# Protein content of the mouse left atrium [1-341 of 5463]

The whole free wall of the left atrium was dissected from mouse hearts, snap frozen, and extracted with a detergent buffer. Peptides were fractionated at high pH and measured by label-free mass spectrometry.

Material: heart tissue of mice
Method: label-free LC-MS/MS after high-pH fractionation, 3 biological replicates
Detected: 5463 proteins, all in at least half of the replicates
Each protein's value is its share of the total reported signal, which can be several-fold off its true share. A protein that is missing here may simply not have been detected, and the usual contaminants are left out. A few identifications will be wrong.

Myosin-6 (Myh6) [Q02566] — 51000 ppm
Albumin (Alb) [P07724] — 20000 ppm
Sarcoplasmic/endoplasmic reticulum calcium ATPase 2 (Atp2a2) [O55143] — 14000 ppm
titin (Ttn) [ENSMUSP00000097561] — 14000 ppm
hemoglobin, beta adult t chain (Hbb-bt) [ENSMUSP00000095794] — 14000 ppm
Actin, alpha cardiac muscle 1 (Actc1) [P68033] — 11000 ppm
ATP synthase F(1) complex catalytic subunit beta, mitochondrial (Atp5f1b) [P56480] — 11000 ppm
Aconitate hydratase, mitochondrial (Aco2) [Q99KI0] — 10000 ppm
ATP synthase F(1) complex subunit alpha, mitochondrial (Atp5f1a) [Q03265] — 9400 ppm
hemoglobin alpha, adult chain 1 (Hba-a1) [ENSMUSP00000090897] — 9200 ppm
glyceraldehyde-3-phosphate dehydrogenase (Gapdh) [ENSMUSP00000113942] — 7400 ppm
aldolase A, fructose-bisphosphate (Aldoa) [ENSMUSP00000084846] — 6700 ppm
myosin binding protein C, cardiac (Mybpc3) [ENSMUSP00000127070] — 6600 ppm
Myoglobin (Mb) [P04247] — 6500 ppm
myomesin 2 (Myom2) [ENSMUSP00000033842] — 6100 ppm
myosin, light polypeptide 4 (Myl4) [ENSMUSP00000018800] — 6000 ppm
Malate dehydrogenase, mitochondrial (Mdh2) [P08249] — 6000 ppm
Myosin regulatory light chain 2, atrial isoform (Myl7) [Q9QVP4] — 5900 ppm
ADP/ATP translocase 1 (Slc25a4) [P48962] — 5800 ppm
2-oxoglutarate dehydrogenase complex component E1 (Ogdh) [Q60597] — 5600 ppm
Vimentin (Vim) [P20152] — 5300 ppm
Aspartate aminotransferase, mitochondrial (Got2) [P05202] — 5200 ppm
Beta-enolase (Eno3) [P21550] — 4700 ppm
Heat shock cognate 71 kDa protein (Hspa8) [P63017] — 4600 ppm
Trifunctional enzyme subunit alpha, mitochondrial (Hadha) [Q8BMS1] — 4600 ppm
Tropomyosin alpha-1 chain (Tpm1) [P58771] — 4600 ppm
Glycogen phosphorylase, muscle form (Pygm) [Q9WUB3] — 4500 ppm
creatine kinase, muscle (Ckm) [ENSMUSP00000003643] — 4500 ppm
3-ketoacyl-CoA thiolase, mitochondrial (Acaa2) [Q8BWT1] — 4500 ppm
Phosphoglycerate kinase 1 (Pgk1) [P09411] — 4400 ppm
pregnancy zone protein (Pzp) [ENSMUSP00000032510] — 4300 ppm
Pyruvate kinase PKM (Pkm) [P52480] — 4300 ppm
Cytochrome b-c1 complex subunit 2, mitochondrial (Uqcrc2) [Q9DB77] — 4200 ppm
Alpha-actinin-2 (Actn2) [Q9JI91] — 4200 ppm
acyl-Coenzyme A dehydrogenase, long-chain (Acadl) [ENSMUSP00000027153] — 4200 ppm
Sarcalumenin (Srl) [Q7TQ48] — 4100 ppm
Creatine kinase S-type, mitochondrial (Ckmt2) [Q6P8J7] — 4100 ppm
Isocitrate dehydrogenase [NADP], mitochondrial (Idh2) [P54071] — 4100 ppm
60 kDa heat shock protein, mitochondrial (Hspd1) [P63038] — 4000 ppm
Heat shock protein HSP 90-beta (Hsp90ab1) [P11499] — 4000 ppm
Myomesin-1 (Myom1) [Q62234] — 3900 ppm
serine (or cysteine) peptidase inhibitor, clade A, member 3K (Serpina3k) [ENSMUSP00000042095] — 3900 ppm
Apolipoprotein A-I (Apoa1) [Q00623] — 3800 ppm
Aspartate aminotransferase, cytoplasmic (Got1) [P05201] — 3700 ppm
Malate dehydrogenase, cytoplasmic (Mdh1) [P14152] — 3700 ppm
Very long-chain specific acyl-CoA dehydrogenase, mitochondrial (Acadvl) [P50544] — 3700 ppm
Alpha-1-antitrypsin 1-4 (Serpina1d) [Q00897] — 3700 ppm
NADH-ubiquinone oxidoreductase 75 kDa subunit, mitochondrial (Ndufs1) [Q91VD9] — 3700 ppm
AHNAK nucleoprotein (desmoyokin) (Ahnak) [ENSMUSP00000090633] — 3600 ppm
Succinate dehydrogenase [ubiquinone] flavoprotein subunit, mitochondrial (Sdha) [Q8K2B3] — 3500 ppm
Triosephosphate isomerase (Tpi1) [P17751] — 3400 ppm
Sodium/potassium-transporting ATPase subunit alpha-1 (Atp1a1) [Q8VDN2] — 3400 ppm
Fumarate hydratase, mitochondrial (Fh) [P97807] — 3300 ppm
Fatty acid-binding protein, heart (Fabp3) [P11404] — 3300 ppm
Glucose-6-phosphate isomerase (Gpi) [P06745] — 3300 ppm
Tubulin beta-4B chain (Tubb4b) [P68372] — 3300 ppm
MICOS complex subunit Mic60 (Immt) [Q8CAQ8] — 3200 ppm
Trifunctional enzyme subunit beta, mitochondrial (Hadhb) [Q99JY0] — 3100 ppm
Cytochrome b-c1 complex subunit 1, mitochondrial (Uqcrc1) [Q9CZ13] — 3100 ppm
Complement C3 (C3) [P01027] — 3000 ppm
Stress-70 protein, mitochondrial (Hspa9) [P38647] — 3000 ppm
Annexin A6 (Anxa6) [P14824] — 3000 ppm
Electron transfer flavoprotein subunit alpha, mitochondrial (Etfa) [Q99LC5] — 2900 ppm
Vinculin (Vcl) [Q64727] — 2900 ppm
Acetyl-CoA acetyltransferase, mitochondrial (Acat1) [Q8QZT1] — 2800 ppm
Electron transfer flavoprotein subunit beta (Etfb) [Q9DCW4] — 2700 ppm
Succinate--CoA ligase [ADP-forming] subunit beta, mitochondrial (Sucla2) [Q9Z2I9] — 2700 ppm
Pyruvate dehydrogenase E1 component subunit alpha, somatic form, mitochondrial (Pdha1) [P35486] — 2700 ppm
Dihydrolipoyl dehydrogenase, mitochondrial (Dld) [O08749] — 2700 ppm
Murinoglobulin-1 (Mug1) [P28665] — 2700 ppm
Phosphoglycerate mutase 2 (Pgam2) [O70250] — 2700 ppm
Ryanodine receptor 2 (Ryr2) [E9Q401] — 2600 ppm
Pyruvate dehydrogenase E1 component subunit beta, mitochondrial (Pdhb) [Q9D051] — 2600 ppm
ATP synthase peripheral stalk subunit OSCP, mitochondrial (Atp5po) [Q9DB20] — 2600 ppm
Adenylate kinase isoenzyme 1 (Ak1) [Q9R0Y5] — 2600 ppm
Isocitrate dehydrogenase [NAD] subunit alpha, mitochondrial (Idh3a) [Q9D6R2] — 2600 ppm
Transitional endoplasmic reticulum ATPase (Vcp) [Q01853] — 2600 ppm
spectrin alpha, non-erythrocytic 1 (Sptan1) [ENSMUSP00000097797] — 2600 ppm
LIM domain-binding protein 3 (Ldb3) [Q9JKS4] — 2600 ppm
Citrate synthase, mitochondrial (Cs) [Q9CZU6] — 2500 ppm
ATP-dependent 6-phosphofructokinase, muscle type (Pfkm) [P47857] — 2500 ppm
Troponin T, cardiac muscle (Tnnt2) [P50752] — 2500 ppm
Dihydrolipoyllysine-residue acetyltransferase component of pyruvate dehydrogenase complex, mitochondrial (Dlat) [Q8BMF4] — 2500 ppm
EH domain-containing protein 4 (Ehd4) [Q9EQP2] — 2500 ppm
Non-selective voltage-gated ion channel VDAC1 (Vdac1) [Q60932] — 2400 ppm
ATP synthase F(1) complex subunit gamma, mitochondrial (Atp5f1c) [Q91VR2] — 2400 ppm
Glycogen phosphorylase, brain form (Pygb) [Q8CI94] — 2400 ppm
Tubulin alpha-4A chain (Tuba4a) [P68368] — 2400 ppm
L-lactate dehydrogenase B chain (Ldhb) [P16125] — 2400 ppm
Endoplasmic reticulum chaperone BiP (Hspa5) [P20029] — 2400 ppm
Medium-chain specific acyl-CoA dehydrogenase, mitochondrial (Acadm) [P45952] — 2300 ppm
Elongation factor 2 (Eef2) [P58252] — 2300 ppm
Long-chain-fatty-acid--CoA ligase 1 (Acsl1) [P41216] — 2300 ppm
Elongation factor 1-alpha 2 (Eef1a2) [P62631] — 2200 ppm
14-3-3 protein epsilon (Ywhae) [P62259] — 2200 ppm
Cytochrome c oxidase subunit 5A, mitochondrial (Cox5a) [P12787] — 2200 ppm
L-lactate dehydrogenase A chain (Ldha) [P06151] — 2200 ppm
Alpha-crystallin B chain (Cryab) [P23927] — 2100 ppm
Carbonic anhydrase 2 (Ca2) [P00920] — 2100 ppm
Talin-1 (Tln1) [P26039] — 2100 ppm
nicotinamide nucleotide transhydrogenase (Nnt) [ENSMUSP00000096753] — 2000 ppm
ATP synthase peripheral stalk subunit d, mitochondrial (Atp5pd) [Q9DCX2] — 2000 ppm
Peroxiredoxin-2 (Prdx2) [Q61171] — 1900 ppm
Hexokinase-1 (Hk1) [P17710] — 1900 ppm
Myosin-binding protein H-like (Mybphl) [Q5FW53] — 1900 ppm
Cytochrome c, somatic (Cycs) [P62897] — 1900 ppm
Elongation factor Tu, mitochondrial (Tufm) [Q8BFR5] — 1900 ppm
Isocitrate dehydrogenase [NAD] subunit gamma 1, mitochondrial (Idh3g) [P70404] — 1800 ppm
Alpha-enolase (Eno1) [P17182] — 1800 ppm
NADH dehydrogenase [ubiquinone] flavoprotein 1, mitochondrial (Ndufv1) [Q91YT0] — 1800 ppm
Hydroxyacyl-coenzyme A dehydrogenase, mitochondrial (Hadh) [Q61425] — 1800 ppm
isocitrate dehydrogenase 3 (NAD+) beta (Idh3b) [ENSMUSP00000028892] — 1800 ppm
Cytochrome b-c1 complex subunit Rieske, mitochondrial (Uqcrfs1) [Q9CR68] — 1800 ppm
Nucleoside diphosphate kinase B (Nme2) [Q01768] — 1800 ppm
Caveolae-associated protein 1 (Cavin1) [O54724] — 1800 ppm
Peptidyl-glycine alpha-amidating monooxygenase (Pam) [P97467] — 1700 ppm
serine (or cysteine) peptidase inhibitor, clade A, member 1C (Serpina1c) [ENSMUSP00000073695] — 1700 ppm
Aldehyde dehydrogenase, mitochondrial (Aldh2) [P47738] — 1700 ppm
Electron transfer flavoprotein-ubiquinone oxidoreductase, mitochondrial (Etfdh) [Q921G7] — 1700 ppm
Cytochrome c oxidase subunit 4 isoform 1, mitochondrial (Cox4i1) [P19783] — 1700 ppm
Carnitine O-palmitoyltransferase 1, muscle isoform (Cpt1b) [Q924X2] — 1700 ppm
Clathrin heavy chain 1 (Cltc) [Q68FD5] — 1700 ppm
Non-selective voltage-gated ion channel VDAC2 (Vdac2) [Q60930] — 1700 ppm
Succinate dehydrogenase [ubiquinone] iron-sulfur subunit, mitochondrial (Sdhb) [Q9CQA3] — 1600 ppm
Methanethiol oxidase (Selenbp1) [P17563] — 1600 ppm
Vitamin D-binding protein (Gc) [P21614] — 1600 ppm
Solute carrier family 25 member 3 (Slc25a3) [Q8VEM8] — 1600 ppm
Isovaleryl-CoA dehydrogenase, mitochondrial (Ivd) [Q9JHI5] — 1600 ppm
Spectrin beta chain, non-erythrocytic 1 (Sptbn1) [Q62261] — 1600 ppm
Nascent polypeptide-associated complex subunit alpha, muscle-specific form (Naca) [P70670] — 1600 ppm
Calsequestrin-2 (Casq2) [O09161] — 1600 ppm
Actin, cytoplasmic 2 (Actg1) [P63260] — 1600 ppm
Desmin (Des) [P31001] — 1600 ppm
obscurin, cytoskeletal calmodulin and titin-interacting RhoGEF (Obscn) [ENSMUSP00000038264] — 1600 ppm
Succinyl-CoA:3-ketoacid coenzyme A transferase 1, mitochondrial (Oxct1) [Q9D0K2] — 1500 ppm
ATP synthase peripheral stalk subunit b, mitochondrial (Atp5pb) [Q9CQQ7] — 1500 ppm
Troponin I, cardiac muscle (Tnni3) [P48787] — 1500 ppm
Protein disulfide-isomerase A3 (Pdia3) [P27773] — 1500 ppm
NADH dehydrogenase (ubiquinone) 1 alpha subcomplex, 9 (Ndufa9) [ENSMUSP00000085523] — 1500 ppm
Prelamin-A/C (Lmna) [P48678] — 1500 ppm
Filamin-C (Flnc) [Q8VHX6] — 1500 ppm
Aldo-keto reductase family 1 member B1 (Akr1b1) [P45376] — 1500 ppm
Dihydrolipoyllysine-residue succinyltransferase component of 2-oxoglutarate dehydrogenase complex, mitochondrial (Dlst) [Q9D2G2] — 1400 ppm
Dihydropyrimidinase-related protein 2 (Dpysl2) [O08553] — 1400 ppm
Cytoplasmic dynein 1 heavy chain 1 (Dync1h1) [Q9JHU4] — 1400 ppm
Fibrinogen alpha chain (Fga) [E9PV24] — 1400 ppm
Protein disulfide-isomerase (P4hb) [P09103] — 1400 ppm
2,4-dienoyl-CoA reductase [(3E)-enoyl-CoA-producing], mitochondrial (Decr1) [Q9CQ62] — 1400 ppm
Peroxiredoxin-1 (Prdx1) [P35700] — 1400 ppm
Dystrophin (Dmd) [P11531] — 1400 ppm
NADH dehydrogenase [ubiquinone] iron-sulfur protein 2, mitochondrial (Ndufs2) [Q91WD5] — 1400 ppm
Cysteine and glycine-rich protein 3 (Csrp3) [P50462] — 1400 ppm
Electrogenic aspartate/glutamate antiporter SLC25A12, mitochondrial (Slc25a12) [Q8BH59] — 1400 ppm
Ubiquitin-like modifier-activating enzyme 1 (Uba1) [Q02053] — 1400 ppm
Peroxiredoxin-5, mitochondrial (Prdx5) [P99029] — 1400 ppm
Annexin A2 (Anxa2) [P07356] — 1400 ppm
Glutamine amidotransferase-like class 1 domain-containing protein 3, mitochondrial (Gatd3) [Q9D172] — 1400 ppm
Endoplasmin (Hsp90b1) [P08113] — 1300 ppm
Tripartite motif-containing protein 72 (Trim72) [Q1XH17] — 1300 ppm
Aldehyde dehydrogenase X, mitochondrial (Aldh1b1) [Q9CZS1] — 1300 ppm
Peptidyl-prolyl cis-trans isomerase A (Ppia) [P17742] — 1300 ppm
NADH dehydrogenase [ubiquinone] iron-sulfur protein 3, mitochondrial (Ndufs3) [Q9DCT2] — 1300 ppm
Thioredoxin-dependent peroxide reductase, mitochondrial (Prdx3) [P20108] — 1300 ppm
Glutathione S-transferase Mu 2 (Gstm2) [P15626] — 1300 ppm
Myosin-4 (Myh4) [Q5SX39] — 1300 ppm
Phosphoglucomutase-1 (Pgm1) [Q9D0F9] — 1300 ppm
Natriuretic peptides A (Nppa) [P05125] — 1300 ppm
Cytochrome c1, heme protein, mitochondrial (Cyc1) [Q9D0M3] — 1300 ppm
Troponin C, slow skeletal and cardiac muscles (Tnnc1) [P19123] — 1300 ppm
Mitochondrial 2-oxoglutarate/malate carrier protein (Slc25a11) [Q9CR62] — 1300 ppm
Leucine-rich PPR motif-containing protein, mitochondrial (Lrpprc) [Q6PB66] — 1300 ppm
Enoyl-CoA hydratase, mitochondrial (Echs1) [Q8BH95] — 1200 ppm
Alpha-2-HS-glycoprotein (Ahsg) [P29699] — 1200 ppm
Heat shock protein beta-1 (Hspb1) [P14602] — 1200 ppm
Hemopexin (Hpx) [Q91X72] — 1200 ppm
Spectrin alpha chain, erythrocytic 1 (Spta1) [P08032] — 1200 ppm
Glutathione S-transferase Mu 1 (Gstm1) [P10649] — 1200 ppm
Cytochrome c oxidase subunit 6C (Cox6c) [Q9CPQ1] — 1200 ppm
Fibrinogen gamma chain (Fgg) [Q8VCM7] — 1200 ppm
Moesin (Msn) [P26041] — 1200 ppm
NADH dehydrogenase [ubiquinone] 1 alpha subcomplex subunit 6 (Ndufa6) [Q9CQZ5] — 1100 ppm
Cytochrome c oxidase subunit 6B1 (Cox6b1) [P56391] — 1100 ppm
Plectin (Plec) [Q9QXS1] — 1100 ppm
Annexin A5 (Anxa5) [P48036] — 1100 ppm
Rab GDP dissociation inhibitor beta (Gdi2) [Q61598] — 1100 ppm
spectrin beta, erythrocytic (Sptb) [ENSMUSP00000021458] — 1100 ppm
14-3-3 protein zeta/delta (Ywhaz) [P63101] — 1100 ppm
ATP synthase peripheral stalk subunit F6, mitochondrial (Atp5pf) [P97450] — 1100 ppm
Apolipoprotein A-IV (Apoa4) [P06728] — 1100 ppm
Carnitine O-palmitoyltransferase 2, mitochondrial (Cpt2) [P52825] — 1100 ppm
Alpha-1-antitrypsin 1-5 (Serpina1e) [Q00898] — 1100 ppm
cytochrome c oxidase subunit Vb (Cox5b) [ENSMUSP00000079944] — 1100 ppm
Fatty acid-binding protein, adipocyte (Fabp4) [P04117] — 1000 ppm
Dynamin-like GTPase OPA1, mitochondrial (Opa1) [P58281] — 1000 ppm
glioblastoma amplified sequence (Nipsnap2) [ENSMUSP00000083211] — 1000 ppm
Perilipin-4 (Plin4) [O88492] — 1000 ppm
Apoptosis-inducing factor 1, mitochondrial (Aifm1) [Q9Z0X1] — 1000 ppm
Elongation factor 1-alpha 1 (Eef1a1) [P10126] — 1000 ppm
Serine/threonine-protein phosphatase 2A 65 kDa regulatory subunit A alpha isoform (Ppp2r1a) [Q76MZ3] — 1000 ppm
Heterogeneous nuclear ribonucleoproteins A2/B1 (Hnrnpa2b1) [O88569] — 1000 ppm
Galectin-1 (Lgals1) [P16045] — 1000 ppm
Caveolae-associated protein 2 (Cavin2) [Q63918] — 1000 ppm
Methylmalonate-semialdehyde/malonate-semialdehyde dehydrogenase [acylating], mitochondrial (Aldh6a1) [Q9EQ20] — 1000 ppm
NADH dehydrogenase [ubiquinone] 1 alpha subcomplex subunit 8 (Ndufa8) [Q9DCJ5] — 990 ppm
Myosin light chain 3 (Myl3) [P09542] — 980 ppm
Band 3 anion transport protein (Slc4a1) [P04919] — 970 ppm
kininogen 1 (Kng1) [ENSMUSP00000023589] — 970 ppm
10 kDa heat shock protein, mitochondrial (Hspe1) [Q64433] — 960 ppm
Four and a half LIM domains protein 2 (Fhl2) [O70433] — 960 ppm
Desmoplakin (Dsp) [E9Q557] — 960 ppm
Gelsolin (Gsn) [P13020] — 950 ppm
ubiquinol-cytochrome c reductase binding protein (Uqcrb) [ENSMUSP00000021993] — 950 ppm
Short-chain specific acyl-CoA dehydrogenase, mitochondrial (Acads) [Q07417] — 950 ppm
enoyl-Coenzyme A delta isomerase 1 (Eci1) [ENSMUSP00000024946] — 940 ppm
Filamin-A (Flna) [Q8BTM8] — 940 ppm
NADH dehydrogenase [ubiquinone] flavoprotein 2, mitochondrial (Ndufv2) [Q9D6J6] — 920 ppm
NADH dehydrogenase (ubiquinone) 1 alpha subcomplex, 4 (Ndufa4) [ENSMUSP00000031637] — 910 ppm
Adenosine 5'-monophosphoramidase HINT1 (Hint1) [P70349] — 910 ppm
Carnitine O-acetyltransferase (Crat) [P47934] — 900 ppm
Fibrinogen beta chain (Fgb) [Q8K0E8] — 900 ppm
Superoxide dismutase [Cu-Zn] (Sod1) [P08228] — 900 ppm
Delta(3,5)-Delta(2,4)-dienoyl-CoA isomerase, mitochondrial (Ech1) [O35459] — 890 ppm
Tubulin alpha-1B chain (Tuba1b) [P05213] — 890 ppm
NADH dehydrogenase [ubiquinone] 1 alpha subcomplex subunit 10, mitochondrial (Ndufa10) [Q99LC3] — 890 ppm
Antithrombin-III (Serpinc1) [P32261] — 890 ppm
Succinate--CoA ligase [ADP/GDP-forming] subunit alpha, mitochondrial (Suclg1) [Q9WUM5] — 890 ppm
Platelet glycoprotein 4 (Cd36) [Q08857] — 880 ppm
MICOS complex subunit Mic19 (Chchd3) [Q9CRB9] — 880 ppm
Histone H1.2 (H1-2) [P15864] — 880 ppm
histidine rich calcium binding protein (Hrc) [ENSMUSP00000082459] — 870 ppm
Parkinson disease protein 7 homolog (Park7) [Q99LX0] — 860 ppm
EH domain-containing protein 2 (Ehd2) [Q8BH64] — 860 ppm
Nebulette (Nebl) [Q0II04] — 840 ppm
Ornithine aminotransferase, mitochondrial (Oat) [P29758] — 840 ppm
Cysteine-rich protein 2 (Crip2) [Q9DCT8] — 830 ppm
heat shock protein 4 (Hspa4) [ENSMUSP00000020630] — 830 ppm
Cytochrome c oxidase subunit 2 (Mtco2) [P00405] — 820 ppm
amylo-1,6-glucosidase, 4-alpha-glucanotransferase (Agl) [ENSMUSP00000044012] — 820 ppm
Phosphatidylethanolamine-binding protein 1 (Pebp1) [P70296] — 810 ppm
Myosin light chain kinase 3 (Mylk3) [Q3UIZ8] — 800 ppm
peroxiredoxin 6 (Prdx6) [ENSMUSP00000071636] — 790 ppm
Histone-lysine N-methyltransferase Smyd1 (Smyd1) [P97443] — 790 ppm
NADH dehydrogenase [ubiquinone] 1 beta subcomplex subunit 10 (Ndufb10) [Q9DCS9] — 780 ppm
calmodulin 1 (Calm1) [ENSMUSP00000105709] — 780 ppm
voltage-dependent anion channel 3, pseudogene 1 (Vdac3-ps1) [ENSMUSP00000137236] — 780 ppm
Alpha-actinin-4 (Actn4) [P57780] — 770 ppm
Heat shock protein HSP 90-alpha (Hsp90aa1) [P07901] — 770 ppm
Laminin subunit alpha-2 (Lama2) [Q60675] — 770 ppm
perlecan (heparan sulfate proteoglycan 2) (Hspg2) [ENSMUSP00000131316] — 770 ppm
Apolipoprotein E (Apoe) [P08226] — 770 ppm
collagen, type VI, alpha 3 (Col6a3) [ENSMUSP00000057131] — 760 ppm
Flavin reductase (NADPH) (Blvrb) [Q923D2] — 760 ppm
Prohibitin-2 (Phb2) [O35129] — 760 ppm
CDGSH iron-sulfur domain-containing protein 1 (Cisd1) [Q91WS0] — 760 ppm
Amine oxidase [flavin-containing] B (Maob) [Q8BW75] — 760 ppm
ankyrin 1, erythroid (Ank1) [ENSMUSP00000113571] — 760 ppm
Elongation factor 1-gamma (Eef1g) [Q9D8N0] — 750 ppm
Stress-induced-phosphoprotein 1 (Stip1) [Q60864] — 750 ppm
NADH dehydrogenase [ubiquinone] 1 alpha subcomplex subunit 2 (Ndufa2) [Q9CQ75] — 750 ppm
Creatine kinase B-type (Ckb) [Q04447] — 750 ppm
Apolipoprotein A-II (Apoa2) [P09813] — 730 ppm
Propionyl-CoA carboxylase alpha chain, mitochondrial (Pcca) [Q91ZA3] — 720 ppm
ATP synthase F(0) complex subunit e, mitochondrial (Atp5me) [Q06185] — 720 ppm
Plasminogen (Plg) [P20918] — 720 ppm
Atypical kinase COQ8A, mitochondrial (Coq8a) [Q60936] — 710 ppm
Protein-glutamine gamma-glutamyltransferase 2 (Tgm2) [P21981] — 710 ppm
NADH dehydrogenase [ubiquinone] iron-sulfur protein 6, mitochondrial (Ndufs6) [P52503] — 710 ppm
NADH dehydrogenase [ubiquinone] 1 alpha subcomplex subunit 13 (Ndufa13) [Q9ERS2] — 710 ppm
14-3-3 protein gamma (Ywhag) [P61982] — 690 ppm
Ceruloplasmin (Cp) [Q61147] — 690 ppm
Small ribosomal subunit protein uS3 (Rps3) [P62908] — 680 ppm
Prohibitin 1 (Phb1) [P67778] — 680 ppm
Acetyl-coenzyme A synthetase 2-like, mitochondrial (Acss1) [Q99NB1] — 670 ppm
Small ribosomal subunit protein uS4 (Rps9) [Q6ZWN5] — 670 ppm
Calreticulin (Calr) [P14211] — 670 ppm
Platelet-derived growth factor receptor beta (Pdgfrb) [P05622] — 660 ppm
Ubiquitin-ribosomal protein eS31 fusion protein (Rps27a) [P62983] — 660 ppm
Glutathione S-transferase P 1 (Gstp1/Gstp2) [P19157] — 660 ppm
acyl-Coenzyme A dehydrogenase family, member 12 (Acad12) [ENSMUSP00000046497] — 660 ppm
PDZ and LIM domain protein 5 (Pdlim5) [Q8CI51] — 650 ppm
NADH dehydrogenase [ubiquinone] iron-sulfur protein 7, mitochondrial (Ndufs7) [Q9DC70] — 650 ppm
Heterogeneous nuclear ribonucleoprotein K (Hnrnpk) [P61979] — 650 ppm
T-complex protein 1 subunit delta (Cct4) [P80315] — 640 ppm
Cytochrome b-c1 complex subunit 8 (Uqcrq) [Q9CQ69] — 640 ppm
ATP synthase F(0) complex subunit g, mitochondrial (Atp5mg) [Q9CPQ8] — 640 ppm
Methylcrotonoyl-CoA carboxylase subunit alpha, mitochondrial (Mccc1) [Q99MR8] — 630 ppm
Carboxylesterase 1D (Ces1d) [Q8VCT4] — 630 ppm
ADP/ATP translocase 2 (Slc25a5) [P51881] — 630 ppm
3-hydroxyisobutyryl-CoA hydrolase, mitochondrial (Hibch) [Q8QZS1] — 620 ppm
WD repeat-containing protein 1 (Wdr1) [O88342] — 620 ppm
Bifunctional epoxide hydrolase 2 (Ephx2) [P34914] — 620 ppm
complement component factor h (Cfh) [ENSMUSP00000107607] — 620 ppm
Superoxide dismutase [Mn], mitochondrial (Sod2) [P09671] — 620 ppm
Protein unc-45 homolog B (Unc45b) [Q8CGY6] — 610 ppm
Lon protease homolog, mitochondrial (Lonp1) [Q8CGK3] — 610 ppm
T-complex protein 1 subunit theta (Cct8) [P42932] — 610 ppm
NADH dehydrogenase [ubiquinone] 1 beta subcomplex subunit 4 (Ndufb4) [Q9CQC7] — 610 ppm
Clusterin (Clu) [Q06890] — 610 ppm
Thioredoxin (Txn) [P10639] — 610 ppm
Delta-1-pyrroline-5-carboxylate dehydrogenase, mitochondrial (Aldh4a1) [Q8CHT0] — 610 ppm
cofilin 1, non-muscle (Cfl1) [ENSMUSP00000112259] — 610 ppm
von Willebrand factor A domain-containing protein 8 (Vwa8) [Q8CC88] — 600 ppm
Carboxylesterase 1C (Ces1c) [P23953] — 600 ppm
dynamin 1-like (Dnm1l) [ENSMUSP00000111415] — 600 ppm
Catalase (Cat) [P24270] — 600 ppm
Cytoskeleton-associated protein 4 (Ckap4) [Q8BMK4] — 600 ppm
Cadherin-13 (Cdh13) [Q9WTR5] — 600 ppm
Acyl-coenzyme A thioesterase 2, mitochondrial (Acot2) [Q9QYR9] — 600 ppm
laminin, gamma 1 (Lamc1) [ENSMUSP00000027752] — 590 ppm
NADH dehydrogenase [ubiquinone] 1 subunit C2 (Ndufc2) [Q9CQ54] — 590 ppm
Sorting and assembly machinery component 50 homolog (Samm50) [Q8BGH2] — 590 ppm
Hydroxysteroid dehydrogenase-like protein 2 (Hsdl2) [Q2TPA8] — 590 ppm
kinectin 1 (Ktn1) [ENSMUSP00000140324] — 590 ppm
Carbonic anhydrase 1 (Ca1) [P13634] — 580 ppm
Rho GDP-dissociation inhibitor 1 (Arhgdia) [Q99PT1] — 580 ppm
Large ribosomal subunit protein P2 (Rplp2) [P99027] — 580 ppm
Propionyl-CoA carboxylase beta chain, mitochondrial (Pccb) [Q99MN9] — 570 ppm
Pyruvate dehydrogenase protein X component, mitochondrial (Pdhx) [Q8BKZ9] — 570 ppm
aldo-keto reductase family 1, member B10 (aldose reductase) (Akr1b10) [ENSMUSP00000039114] — 570 ppm
Eukaryotic translation initiation factor 5A-1 (Eif5a) [P63242] — 570 ppm
UTP--glucose-1-phosphate uridylyltransferase (Ugp2) [Q91ZJ5] — 570 ppm
Protein NDRG2 (Ndrg2) [Q9QYG0] — 570 ppm
Large ribosomal subunit protein uL30 (Rpl7) [P14148] — 570 ppm
Large ribosomal subunit protein uL4 (Rpl4) [Q9D8E6] — 560 ppm
T-complex protein 1 subunit beta (Cct2) [P80314] — 560 ppm
T-complex protein 1 subunit alpha (Tcp1) [P11983] — 560 ppm
Serpin H1 (Serpinh1) [P19324] — 560 ppm
Acyl-coenzyme A thioesterase 13 (Acot13) [Q9CQR4] — 550 ppm
glyoxalase 1 (Glo1) [ENSMUSP00000024823] — 550 ppm
NADH dehydrogenase [ubiquinone] iron-sulfur protein 5 (Ndufs5) [Q99LY9] — 550 ppm
Destrin (Dstn) [Q9R0P5] — 540 ppm
Small ribosomal subunit protein uS5 (Rps2) [P25444] — 540 ppm
hydroxysteroid (17-beta) dehydrogenase 10 (Hsd17b10) [ENSMUSP00000026289] — 540 ppm
S-formylglutathione hydrolase (Esd) [Q9R0P3] — 540 ppm
T-complex protein 1 subunit gamma (Cct3) [P80318] — 540 ppm
Bifunctional glutamate/proline--tRNA ligase (Eprs1) [Q8CGC7] — 540 ppm
sepiapterin reductase (Spr) [ENSMUSP00000048111] — 530 ppm
ribosome binding protein 1 (Rrbp1) [ENSMUSP00000016072] — 530 ppm
Glutathione S-transferase kappa 1 (Gstk1) [Q9DCM2] — 530 ppm
eukaryotic translation elongation factor 1 delta (guanine nucleotide exchange protein) (Eef1d) [ENSMUSP00000087110] — 520 ppm
Caveolin-1 (Cav1) [P49817] — 520 ppm

The atrial light chains Myl4 and Myl7 rank among the most abundant proteins along with myosin-6 and titin. Albumin, hemoglobins, pregnancy zone protein, Serpina3k, alpha-1-antitrypsin and apolipoprotein A-I are plasma proteins, reflecting blood in this thin-walled chamber.